**Pseudomonas aeruginosa PA14_67410 HutD family protein**

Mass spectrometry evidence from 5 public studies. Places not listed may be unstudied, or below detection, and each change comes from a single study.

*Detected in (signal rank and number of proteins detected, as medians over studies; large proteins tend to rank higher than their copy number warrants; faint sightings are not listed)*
- pellicle biofilm  rank 770 of 1800 (1 study)
- cultured cells  rank 1600 of 2600 (4 studies, 1200 to 2400)

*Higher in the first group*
- 10 h vs 1 h of growth [Pseudomonas aeruginosa PA14 liquid cultures]: 1.8x (n=4)

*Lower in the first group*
- nutrient-replete growth vs 48 h nitrogen starvation [Pseudomonas aeruginosa UCBPP-PA14 cells in MOPS minimal medium]: 1.6x (n=4)
- 3 h vs 1 h of growth [Pseudomonas aeruginosa PA14 liquid cultures]: 1.7x (n=4)